IGFBP4 – Insulin-like growth factor-binding protein 4, Homo sapiens (entries 1 to 161 of 323)

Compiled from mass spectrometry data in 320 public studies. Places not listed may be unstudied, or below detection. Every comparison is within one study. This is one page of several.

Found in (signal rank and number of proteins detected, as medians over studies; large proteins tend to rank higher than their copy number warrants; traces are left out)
pancreatic cancer cells — rank 200 of 6300 (1 study)
amniotic fluid — rank 110 of 1700 (2 studies, 100 to 110)
aqueous humor — rank 190 of 780 (5 studies, 160 to 240)
semen — rank 260 of 1300 (2 studies, 240 to 290)
cerebrospinal fluid — rank 240 of 780 (23 studies, middle half 190 to 300)
seminal plasma — rank 280 of 780 (1 study)
vitreous humor — rank 260 of 600 (4 studies, 180 to 410)
A549-ACE2 cells (Homo sapiens with Severe acute respiratory syndrome-related coronavirus) — rank 860 of 5700 (1 study)
synovial fluid — rank 260 of 490 (1 study)
follicular fluid — rank 370 of 980 (1 study)
A549-ACE2 cells (Homo sapiens with Severe acute respiratory syndrome coronavirus 2) — rank 900 of 5700 (1 study)
blood serum — rank 280 of 510 (4 studies, 180 to 670)
surgical drain fluid — rank 540 of 1700 (1 study)
blood plasma — rank 320 of 570 (14 studies, middle half 280 to 360)
uterine fluid — rank 690 of 2400 (1 study)
bronchoalveolar lavage fluid — rank 560 of 1400 (2 studies, 500 to 610)
endothelial colony forming cells — rank 1400 of 8300 (1 study)
A549-ACE2 cells — rank 1200 of 5700 (1 study)
SUIT-2 cells — rank 790 of 2500 (1 study)
bronchoalveolar lavage fluid (Homo sapiens with Severe acute respiratory syndrome coronavirus 2) — rank 450 of 720 (1 study)
liver endothelial cells — rank 1600 of 8400 (1 study)
brain endothelial cells — rank 1800 of 8500 (1 study)
3D intestinal model — rank 630 of 1100 (1 study)
kidney endothelial cells — rank 1800 of 8500 (1 study)
carotid atherosclerotic plaque — rank 1300 of 4400 (1 study)
cardiac endothelial cells — rank 1800 of 8400 (1 study)
3D intestinal model (Homo sapiens with Entamoeba histolytica) — rank 740 of 1200 (1 study)
gingival fibroblasts (Homo sapiens with Human alphaherpesvirus 1) — rank 1500 of 5200 (1 study)
aortic endothelial cells — rank 2000 of 8600 (1 study)
HFFF2 cells — rank 1800 of 6700 (1 study)
lung endothelial cells — rank 2000 of 8500 (1 study)
drain fluid — rank 840 of 1500 (1 study)
bone marrow mesenchymal stromal cells — rank 1700 of 5800 (1 study)
seminal vesicle — rank 940 of 1800 (1 study)
Hs 766T cells — rank 1200 of 2700 (1 study)
dermal interstitial fluid — rank 800 of 1300 (1 study)
blood outgrowth endothelial cells — rank 2100 of 8300 (1 study)
UT-7 cells — rank 1800 of 5900 (1 study)
cancer-associated fibroblasts — rank 1900 of 6400 (1 study)
synovial fibroblasts — rank 1600 of 4100 (2 studies, 1200 to 2000)
CD4+CCR6+ T cells — rank 1800 of 5000 (1 study)
A549 cells (Homo sapiens with Severe acute respiratory syndrome coronavirus 2) — rank 1900 of 5500 (2 studies, 1200 to 2600)
renal proximal tubular epithelial cells (Homo sapiens with BK polyomavirus) — rank 2200 of 7500 (1 study)
urine — rank 1200 of 2000 (3 studies, 720 to 1300)
thoracic aorta — rank 2200 of 6800 (1 study)
renal proximal tubular epithelial cells — rank 2300 of 7500 (1 study)
olfactory neuroepithelial cells — rank 1500 of 2900 (1 study)
skeletal muscle myotubes — rank 1600 of 3600 (1 study)
colorectal cancer organoid cells — rank 1500 of 3000 (1 study)
MDA-MB-231 cells — rank 2100 of 5700 (17 studies, middle half 1800 to 2800)
HCA2 fibroblasts — rank 1300 of 2000 (1 study)
aortic smooth muscle cells — rank 2300 of 5300 (1 study)
hepatocyte spheroids — rank 1900 of 3700 (1 study)
A549 cells — rank 2600 of 6700 (20 studies, middle half 1900 to 3100)
hepatic stellate cells — rank 2600 of 6400 (1 study)
meibomian gland carcinoma cells — rank 2000 of 3800 (1 study)
aortic valve — rank 2000 of 3800 (1 study)
skin fibroblasts — rank 2400 of 5700 (3 studies, 1600 to 3700)
fibroblasts (Homo sapiens with Human betaherpesvirus 5) — rank 2700 of 6900 (1 study)
lung — rank 3100 of 8800 (3 studies, 2300 to 5800)
Tig120 fibroblasts — rank 2000 of 3500 (1 study)
dermal fibroblasts — rank 2600 of 5800 (6 studies, 2000 to 3400)
mesenchymal stem cells — rank 2900 of 6900 (2 studies, 1600 to 4200)
fibroblasts — rank 2900 of 7000 (2 studies, 1400 to 4500)
pericytes — rank 2800 of 6500 (1 study)
pericytes (Homo sapiens with Severe acute respiratory syndrome coronavirus 2) — rank 2900 of 6500 (1 study)
brain microvascular endothelial cells — rank 2600 of 5300 (3 studies, 2500 to 3800)
bone marrow mesenchymal progenitor cells — rank 2200 of 3500 (1 study)
cardiac fibroblasts — rank 2300 of 3900 (1 study)
HFF-1 cells — rank 2900 of 6000 (2 studies, 2100 to 3600)
T24 cells — rank 2900 of 6100 (2 studies, 1100 to 4700)
MCF7 and T47D cells — rank 3200 of 7400 (1 study)
MRC-5 cells — rank 2900 of 5900 (1 study)
pericytes (Homo sapiens with Human immunodeficiency virus 1 with Severe acute respiratory syndrome coronavirus 2) — rank 3100 of 6500 (1 study)
A549 cells (Homo sapiens with Influenza A virus) — rank 3500 of 8600 (3 studies, 3200 to 4900)
colon — rank 2900 of 5800 (2 studies, 2000 to 3800)
cholangiocytes — rank 3400 of 7500 (1 study)
breast tumor — rank 2700 of 4600 (1 study)
HUVEC — rank 3400 of 7500 (4 studies, 1800 to 3500)
Huh7 cells — rank 4200 of 11000 (1 study)
dental pulp stem cells — rank 2800 of 4400 (1 study)
MRC-5 cells (Homo sapiens with Simian adenovirus Y25 with Severe acute respiratory syndrome coronavirus 2) — rank 3300 of 5900 (1 study)
osteoblasts — rank 3700 of 7100 (1 study)
LM2 cells — rank 3800 of 7400 (1 study)
SK-MEL-28 cells — rank 4600 of 11000 (1 study)
PC-3 cells — rank 3800 of 7500 (3 studies, 3800 to 5000)
OCI-AML3 cells — rank 2900 of 4300 (1 study)
HT-29 cells — rank 4300 of 9400 (2 studies, 4200 to 4400)
microglia — rank 3800 of 7200 (1 study)
metastatic pancreatic ductal adenocarcinoma tumor — rank 3800 of 7000 (1 study)
K029A cells — rank 3600 of 6300 (1 study)
A549 cells (Homo sapiens with Simian adenovirus Y25 with Severe acute respiratory syndrome coronavirus 2) — rank 3700 of 6400 (1 study)
SW620 cells — rank 4000 of 7200 (1 study)
THP-1 cells — rank 4000 of 7100 (1 study)
HFFF-TERT fibroblasts (Homo sapiens with human cytomegalovirus) — rank 4100 of 7300 (1 study)
A549 cells (Homo sapiens with Human adenovirus C serotype 5) — rank 3600 of 5600 (1 study)
AML cells — rank 4000 of 6600 (1 study)
cultured adipocytes — rank 3800 of 6000 (1 study)
foreskin fibroblasts — rank 4300 of 7200 (1 study)
MCF-7 cells — rank 4400 of 7400 (3 studies, 4000 to 4600)
iPSC-derived myoblasts — rank 3800 of 5700 (1 study)
SH-SY5Y cells — rank 4700 of 8600 (2 studies, 3500 to 5900)
synovial membrane — rank 4300 of 7000 (1 study)
tumor pericytes — rank 3800 of 5600 (1 study)
fibroblasts (Homo sapiens with Murine respirovirus) — rank 4400 of 7300 (1 study)
LS180 cells — rank 5400 of 11000 (1 study)
HMC3 cells — rank 4700 of 8200 (1 study)
BJ-5ta cells — rank 4200 of 6400 (1 study)
HFFF2 cells (Homo sapiens with Human betaherpesvirus 5) — rank 4400 of 6800 (1 study)
liver spheroids — rank 4100 of 5900 (1 study)
OCI-AML5 cells — rank 4100 of 5900 (1 study)
colorectal tumor — rank 5300 of 10000 (1 study)
head and neck squamous cell carcinoma tumor — rank 5200 of 9200 (1 study)
bone marrow mesenchymal stem cells — rank 4500 of 7100 (1 study)
A549-hACE2 cells — rank 4400 of 6700 (1 study)
A549-hACE2 cells (Homo sapiens with Severe acute respiratory syndrome coronavirus 2) — rank 4500 of 6700 (1 study)
ovarian tumor — rank 4800 of 7700 (2 studies, 3700 to 6000)
EBC-1 cells — rank 4700 of 7100 (1 study)
MFM223 and MDA-MB-231 cells — rank 4700 of 6900 (1 study)
iPSC-derived endothelial cells — rank 4600 of 6700 (1 study)
SU.86.86 cells — rank 5000 of 7900 (1 study)
iPSC-derived macrophages — rank 5400 of 9100 (1 study)
SUM159PT cells — rank 4900 of 7200 (1 study)
induced pluripotent stem cells — rank 5300 of 8000 (1 study)
SK-N-BE(2) cells — rank 5300 of 7600 (1 study)
valve interstitial cells — rank 5300 of 7600 (1 study)

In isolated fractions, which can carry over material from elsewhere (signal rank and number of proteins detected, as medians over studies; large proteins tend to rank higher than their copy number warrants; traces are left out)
colorectal cancer organoids, culture medium — rank 13 of 3700 (1 study)
A549 cells, culture medium — rank 20 of 1400 (3 studies, 1 to 39)
hBMSC-TERT cells, culture medium — rank 8 of 180 (1 study)
Kelly cells, culture medium — rank 16 of 690 (1 study)
NB-19 cells, culture medium — rank 17 of 750 (1 study)
Man-13 embryonic stem cells, culture medium — rank 30 of 2300 (1 study)
brain microvascular endothelial cells, extracellular vesicles — rank 38 of 2200 (2 studies, 32 to 44)
stem cells from human exfoliated deciduous teeth, culture medium — rank 38 of 2100 (1 study)
ASC52telo cells, extracellular vesicles — rank 60 of 3700 (1 study)
pancreatic stellate cells, culture medium — rank 52 of 2100 (1 study)
cardiac fibroblasts, culture medium — rank 15 of 160 (1 study)
MDA-MB-231 cells, culture medium — rank 62 of 2700 (3 studies, 26 to 64)
spinal microtissues, culture medium — rank 35 of 830 (1 study)
bone marrow mesenchymal stromal cells, culture medium — rank 44 of 1100 (2 studies, 37 to 52)
dental pulp stem cells, culture medium — rank 70 of 2300 (1 study)
HT-29 cells, culture medium — rank 70 of 2200 (1 study)
mesenchymal stem cells, culture medium — rank 49 of 950 (1 study)
amniotic mesenchymal stem cells, culture medium — rank 51 of 970 (1 study)
WI-26 fibroblasts, culture medium — rank 76 of 2000 (1 study)
breast cancer cell lines, culture medium — rank 67 of 1500 (1 study)
HepaRG cells, culture medium — rank 29 of 260 (1 study)
SUIT-2 cells, culture medium — rank 81 of 1900 (1 study)
SW480 cells, culture medium — rank 120 of 3700 (2 studies, 99 to 130)
mesenchymal stromal cells, extracellular vesicles — rank 93 of 2200 (1 study)
adipose-derived stem cells, culture medium — rank 55 of 700 (1 study)
HS-5 cells, culture medium — rank 91 of 1900 (1 study)
adipose-derived mesenchymal stem cells, culture medium — rank 39 of 270 (1 study)
LoVo cells, culture medium — rank 110 of 2100 (1 study)
dermal fibroblasts, culture medium — rank 96 of 1500 (2 studies, 64 to 130)
cancer-associated fibroblasts, culture medium — rank 120 of 2300 (2 studies, 84 to 160)
BxPC-3 cells, culture medium — rank 130 of 2600 (1 study)
osteochondral explant culture medium, culture medium — rank 60 of 450 (1 study)
amniotic fluid, depleted of abundant proteins (Homo sapiens with Human cytomegalovirus) — rank 90 of 960 (1 study)
bone marrow mesenchymal stem cells, culture medium — rank 81 of 760 (2 studies, 19 to 140)
COLO 205 cells, culture medium — rank 150 of 2200 (1 study)